# Eukaryotic peptide chain release factor GTP-binding subunit ERF3A (Gspt1), Mus musculus (entries 1 to 199 of 398)

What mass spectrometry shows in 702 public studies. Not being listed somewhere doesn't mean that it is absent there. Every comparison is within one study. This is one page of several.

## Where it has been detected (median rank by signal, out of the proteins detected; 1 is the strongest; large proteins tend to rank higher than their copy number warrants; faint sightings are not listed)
  lymph node T cells | no. 240 of 7000 (1 study)
  E0771 cells | no. 260 of 6000 (1 study)
  blood progenitor cells | no. 310 of 8300 (1 study)
  LLC cells | no. 260 of 5500 (1 study)
  ML-1 cells | no. 300 of 7000 (1 study)
  Ba/F3 cells | no. 260 of 5300 (2 studies, 240 to 290)
  B16 cells | no. 290 of 5600 (1 study)
  IMG microglial cells | no. 370 of 7700 (2 studies, 300 to 450)
  spermatogonia | no. 330 of 5900 (2 studies, 240 to 420)
  CLU177 cells | no. 280 of 4100 (1 study)
  cultured hippocampal neurons | no. 290 of 4400 (1 study)
  pluripotent stem cells | no. 380 of 7000 (1 study)
  Th2 cells | no. 410 of 7100 (1 study)
  skin fibroblasts | no. 360 of 5400 (1 study)
  spinal cord neural stem cells | no. 370 of 5400 (1 study)
  neocortex | no. 370 of 5100 (1 study)
  BMA3.1A7 cells | no. 380 of 5500 (1 study)
  Hoxb8-FL cells | no. 260 of 2600 (1 study)
  immortalized bone marrow-derived macrophages | no. 360 of 4800 (4 studies, 220 to 770)
  lens fiber cells | no. 250 of 2300 (1 study)
  cardiac endothelial cells | no. 240 of 2100 (1 study)
  reticulocytes | no. 240 of 2000 (1 study)
  anterior presomitic mesoderm | no. 470 of 7500 (1 study)
  somites | no. 470 of 7500 (1 study)
  MEF cells | no. 390 of 5100 (1 study)
  activated splenocytes | no. 390 of 5000 (1 study)
  NIH-3T3 cells | no. 390 of 4900 (7 studies, 83 to 1100)
  posterior presomitic mesoderm | no. 480 of 7400 (1 study)
  round spermatids | no. 450 of 6100 (2 studies, 420 to 470)
  spinal cord stem cell cultures | no. 400 of 4900 (1 study)
  Pfa1 cells | no. 370 of 4100 (1 study)
  fibroblasts | no. 460 of 6400 (2 studies, 400 to 520)
  MIN6 cells | no. 530 of 8300 (1 study)
  cancer-associated fibroblasts | no. 440 of 5500 (1 study)
  embryo | no. 430 of 5400 (2 studies, 320 to 540)
  head | no. 460 of 5800 (1 study)
  T cells | no. 460 of 5700 (2 studies, 370 to 560)
  spermatocytes | no. 520 of 7000 (1 study)
  lens | no. 350 of 3100 (2 studies, 310 to 390)
  pancreas | no. 440 of 4800 (4 studies, 190 to 540)
  submandibular gland | no. 410 of 3900 (1 study)
  mIMCD3 cells | no. 490 of 5400 (1 study)
  retinal progenitor cells | no. 460 of 4700 (1 study)
  pancreatic epithelial cells | no. 500 of 5400 (1 study)
  MPC3 cells | no. 350 of 2500 (1 study)
  iKras PDAC cells | no. 490 of 5100 (1 study)
  MutuDC cells | no. 560 of 6400 (1 study)
  testis | no. 540 of 5900 (7 studies, 130 to 1100)
  lineage-negative bone marrow cells | no. 450 of 4000 (1 study)
  mast cells | no. 580 of 6600 (1 study)
  AML cells | no. 540 of 5600 (1 study)
  embryo head | no. 620 of 7400 (1 study)
  LM3 cells | no. 550 of 5800 (1 study)
  tenocytes | no. 580 of 6200 (1 study)
  Th17 cells | no. 500 of 4600 (2 studies, 320 to 690)
  pericytes | no. 530 of 5000 (1 study)
  Paneth cells (Mus musculus with Salmonella enterica) | no. 510 of 4600 (1 study)
  lung tumor | no. 560 of 5500 (1 study)
  CD4+ T cells | no. 640 of 7100 (6 studies, 400 to 1200)
  spinal cord macrophages | no. 700 of 8400 (1 study)
  BV-2 cells | no. 600 of 6100 (4 studies, 480 to 920)
  neural stem cells | no. 490 of 4000 (3 studies, 450 to 770)
  NCU10K cells | no. 470 of 3600 (1 study)
  Paneth cells | no. 540 of 4600 (1 study)
  bone marrow pro/pre-B cells | no. 510 of 4200 (1 study)
  embryonic stem cells | no. 560 of 5000 (23 studies, middle half 510 to 860)
  GT1-7 cells | no. 520 of 3700 (1 study)
  preCFU-E bone marrow progenitors | no. 580 of 4400 (1 study)
  cytotoxic T cells | no. 700 of 6600 (5 studies, 380 to 800)
  inhibitory forebrain neurons | no. 540 of 3800 (1 study)
  RAW264.7 cells (Mus musculus with Streptococcus suis) | no. 470 of 2800 (1 study)
  T-cell blasts | no. 570 of 4100 (1 study)
  J774A.1 cells | no. 680 of 5900 (1 study)
  thalamus | no. 830 of 8800 (1 study)
  CD8+ T cells | no. 720 of 6500 (14 studies, middle half 550 to 860)
  thymus | no. 790 of 7800 (3 studies, 610 to 990)
  small cell lung cancer cells | no. 680 of 5700 (1 study)
  embryonic cerebral cortex | no. 710 of 6200 (2 studies, 540 to 880)
  embryonic fibroblasts | no. 640 of 5000 (25 studies, middle half 450 to 850)
  neural progenitor cells | no. 580 of 4000 (2 studies, 510 to 660)
  gastruloids | no. 650 of 5000 (1 study)
  pancreatic cancer cells | no. 780 of 7100 (1 study)
  bEnd.3 cells | no. 680 of 5300 (2 studies, 540 to 830)
  cortical neurons (Mus musculus with West Nile virus) | no. 660 of 4800 (1 study)
  cortico-hippocampal neurons | no. 590 of 3800 (1 study)
  Hoxb8 progenitor cells | no. 660 of 4800 (1 study)
  osteoclasts | no. 560 of 3400 (1 study)
  KPK cells | no. 590 of 3700 (1 study)
  activated B cells | no. 870 of 7800 (2 studies, 650 to 1100)
  lung adenocarcinoma cells | no. 740 of 5500 (1 study)
  liver endothelial cells | no. 640 of 4100 (1 study)
  bone marrow monocytes | no. 640 of 4100 (1 study)
  sublingual gland | no. 620 of 3900 (1 study)
  immortalized macrophages | no. 700 of 4900 (1 study)
  preMegE bone marrow progenitors | no. 650 of 4200 (1 study)
  spleen T cells | no. 580 of 3300 (1 study)
  neuroblastoma tumor | no. 930 of 8200 (2 studies, 790 to 1100)
  epididymal white adipose tissue | no. 820 of 6200 (3 studies, 510 to 1500)
  LSK hematopoietic stem and progenitor cells | no. 410 of 1500 (1 study)
  Neuro-2a cells | no. 770 of 5200 (4 studies, 470 to 1200)
  bone marrow | no. 840 of 6200 (3 studies, 800 to 1300)
  bone marrow neutrophils | no. 680 of 4000 (3 studies, 420 to 2100)
  primary myoblasts | no. 770 of 5000 (2 studies, 540 to 1000)
  intestinal juice | no. 210 of 360 (1 study)
  gastric epithelial cells | no. 720 of 4400 (1 study)
  C2C12 cells | no. 850 of 6100 (2 studies, 610 to 1100)
  spleen | no. 880 of 6300 (12 studies, middle half 730 to 1300)
  preosteoclasts | no. 820 of 5600 (1 study)
  muscle satellite cells | no. 580 of 2700 (1 study)
  leukemia stem cells | no. 870 of 6100 (2 studies, 670 to 1100)
  colon (Mus musculus with Citrobacter rodentium) | no. 780 of 4700 (1 study)
  blood basophils | no. 700 of 3700 (1 study)
  nucleus pulposus | no. 760 of 4300 (1 study)
  ovary | no. 970 of 6900 (2 studies, 780 to 1200)
  RAW264.7 cells | no. 840 of 5100 (4 studies, 380 to 1700)
  naive CD8+ T cells | no. 810 of 4700 (2 studies, 720 to 900)
  Pfa1 embryonic fibroblasts | no. 520 of 1900 (1 study)
  quadriceps muscle | no. 760 of 4000 (3 studies, 620 to 1200)
  large intestine | no. 1000 of 7300 (1 study)
  cultured microglia | no. 1000 of 7000 (1 study)
  cortical neurons | no. 850 of 4900 (9 studies, middle half 570 to 1100)
  C2C12 myoblasts | no. 510 of 1700 (1 study)
  granulosa cells | no. 710 of 3200 (1 study)
  kidney tubules | no. 1000 of 6100 (2 studies, 930 to 1100)
  bone marrow-derived macrophages | no. 850 of 4300 (12 studies, middle half 760 to 1000)
  muscle-tendon junction | no. 750 of 3400 (1 study)
  stomach | no. 1100 of 7700 (3 studies, 1100 to 1500)
  ileum | no. 1000 of 6100 (1 study)
  microglia | no. 1000 of 6000 (9 studies, middle half 640 to 1300)
  small intestine | no. 1000 of 6000 (2 studies, 900 to 1100)
  B cells | no. 1000 of 6000 (3 studies, 400 to 1100)
  cortical thymic epithelial cells | no. 710 of 2900 (1 study)
  macrophages | no. 980 of 5500 (2 studies, 740 to 1200)
  alveolar macrophages | no. 840 of 4000 (1 study)
  NSC-34 cells | no. 1100 of 6300 (1 study)
  TtT/GF cells | no. 600 of 2000 (1 study)
  reprogrammed hepatocytes | no. 850 of 3800 (1 study)
  germinal vesicle oocytes | no. 840 of 3800 (2 studies, 730 to 960)
  naive CD4+ T cells | no. 820 of 3500 (2 studies, 680 to 960)
  B16-F10 cells | no. 1200 of 7400 (1 study)
  gonadal adipose tissue | no. 1100 of 6400 (1 study)
  AML12 cells | no. 910 of 4100 (3 studies, 790 to 1100)
  right atrium | no. 1100 of 5500 (2 studies, 760 to 1400)
  forepaw | no. 840 of 3500 (1 study)
  femur | no. 1100 of 6200 (1 study)
  pancreatic cancer organoids | no. 1000 of 5100 (1 study)
  cardiac outflow tract | no. 1200 of 6200 (1 study)
  N9 microglia | no. 1200 of 6300 (1 study)
  intestinal organoids | no. 990 of 4600 (3 studies, 800 to 1400)
  distal colon | no. 1100 of 6000 (1 study)
  Hepa 1-6 cells | no. 1200 of 6100 (2 studies, 740 to 1600)
  left atrium | no. 1100 of 5300 (2 studies, 910 to 1200)
  CGR8 cells | no. 1200 of 6000 (1 study)
  γδT17 cells | no. 1200 of 6100 (1 study)
  lymph node fibroblastic reticular cells | no. 790 of 2800 (1 study)
  pelvis | no. 1200 of 6100 (1 study)
  cecum | no. 990 of 4200 (1 study)
  proximal colon | no. 1200 of 5900 (1 study)
  Y1 cells | no. 890 of 3400 (1 study)
  rectus femoris muscle | no. 790 of 2700 (1 study)
  forearm bone | no. 1200 of 6400 (1 study)
  primary neurons | no. 1500 of 9200 (1 study)
  hippocampal neurons | no. 1300 of 7300 (2 studies, 1200 to 1400)
  saliva | no. 810 of 2700 (1 study)
  cerebral cortex | no. 1100 of 5000 (13 studies, middle half 790 to 1400)
  hepatoma cells | no. 1400 of 8600 (1 study)
  calvaria | no. 1100 of 4600 (1 study)
  calvarial osteoblasts | no. 1100 of 4800 (1 study)
  peripheral nerve | no. 870 of 2900 (1 study)
  muscle stem cells | no. 1200 of 5900 (2 studies, 640 to 1800)
  activated CD4+ T cells | no. 1100 of 4600 (2 studies)
  blastocyst | no. 1100 of 4300 (4 studies, 460 to 1600)
  oocytes and preimplantation embryos | no. 830 of 2600 (1 study)
  KP-1 cells | no. 980 of 3600 (1 study)
  bone marrow-derived dendritic cells | no. 920 of 3200 (1 study)
  forebrain | no. 1100 of 4700 (2 studies, 1000 to 1200)
  pancreatic islets | no. 1200 of 5700 (6 studies, 330 to 2300)
  lung | no. 1300 of 6300 (14 studies, middle half 1100 to 1400)
  intestine | no. 1500 of 7600 (3 studies, 460 to 2300)
  brain | no. 1100 of 4700 (44 studies, middle half 930 to 1500)
  thoracic aorta | no. 1500 of 7900 (1 study)
  dorsal root ganglion macrophages | no. 720 of 1900 (1 study)
  mammary tumor cells | no. 890 of 2800 (2 studies, 480 to 1300)
  cerebellum | no. 1300 of 5500 (9 studies, middle half 1100 to 1500)
  subcutaneous white adipose tissue | no. 1300 of 6100 (3 studies, 1200 to 1700)
  visceral adipose tissue | no. 1400 of 6300 (2 studies, 1300 to 1400)
  tendon | no. 1000 of 3600 (1 study)
  Renca cells | no. 530 of 920 (1 study)
  muscle | no. 1000 of 3500 (2 studies, 630 to 1400)
  oocytes | no. 920 of 2800 (6 studies, 420 to 1100)
  alveolar type 2 cells | no. 1100 of 3700 (1 study)
  back skin | no. 1100 of 3600 (1 study)
  MH22a cells | no. 1400 of 6300 (1 study)
  morula | no. 880 of 2400 (4 studies, 580 to 1600)
  heart left ventricle | no. 1300 of 5000 (3 studies, 780 to 1300)
  liver | no. 1200 of 4800 (83 studies, middle half 1000 to 1500)
  hematopoietic stem cells | no. 1200 of 4900 (2 studies, 670 to 1800)
  gastrocnemius muscle | no. 1000 of 3400 (5 studies, 970 to 1800)
  neural retina | no. 1400 of 6200 (2 studies, 1100 to 1700)